Cavia porcellus OCP1 – F-box protein OCP1

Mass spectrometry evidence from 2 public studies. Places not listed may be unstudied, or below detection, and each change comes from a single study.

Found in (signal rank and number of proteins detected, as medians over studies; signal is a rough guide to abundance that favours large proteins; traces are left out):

* cochlea [rank 74 of 1300 (1 study)]
* retina [rank 1700 of 6600 (1 study)]
* choroid [rank 2700 of 6700 (1 study)]